O-fucosyltransferase 1 (OFUT1), Arabidopsis thaliana [Q8W486]

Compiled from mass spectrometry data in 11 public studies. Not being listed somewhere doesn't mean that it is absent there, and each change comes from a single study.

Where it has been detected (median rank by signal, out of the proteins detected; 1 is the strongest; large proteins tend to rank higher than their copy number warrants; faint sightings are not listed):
- shoot	rank 2200 of 5300 (2 studies, 1400 to 2900)
- whole plant	rank 3300 of 10000 (1 study)
- root	rank 3000 of 7100 (4 studies, 510 to 3800)
- mature pollen	rank 2400 of 3700 (1 study)
- seed	rank 4000 of 7800 (1 study)
- cell suspension culture	rank 3400 of 4800 (1 study)

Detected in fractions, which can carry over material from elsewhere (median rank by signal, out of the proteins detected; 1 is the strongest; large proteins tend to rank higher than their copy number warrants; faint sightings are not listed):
- seed, monosomes	rank 1300 of 6300 (1 study)
- root, plasma membrane	rank 1200 of 4800 (1 study)

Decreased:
- imbibed (48 h) vs after-ripened seeds, monosomal fraction — seeds of Arabidopsis thaliana accession Cvi-0 — 3.4-fold (n=3)
- nitrogen starvation vs control with nitrogen, in atg7 knockout — Arabidopsis thaliana plants — 2.9-fold (n=4)
- nitrogen starvation vs control with nitrogen, in atg8 nine-gene mutant — Arabidopsis thaliana plants — 2.5-fold (n=4)